## Arabidopsis thaliana HRD1B (ERAD-associated E3 ubiquitin-protein ligase HRD1B)

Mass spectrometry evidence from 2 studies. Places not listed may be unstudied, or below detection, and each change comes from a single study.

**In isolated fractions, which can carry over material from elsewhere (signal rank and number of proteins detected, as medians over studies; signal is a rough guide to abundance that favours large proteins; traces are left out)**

- seed, polysomes: #970 of 5300 (1 study)
- seed, monosomes: #1800 of 6300 (1 study)

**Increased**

- pNHP1 line vs wild type, in leaves of 28-day-old Arabidopsis thaliana plants: quantified only in pNHP1 (n=3)
- pNHP2 line vs wild type, in leaves of 28-day-old Arabidopsis thaliana plants: quantified only in pNHP2 (n=3)
- Cvi-0 vs Col-0, imbibed seeds, monosomal fraction, in seeds of Arabidopsis thaliana accession Cvi-0 vs seeds of Arabidopsis thaliana accession Col-0: 3.1x (n=3)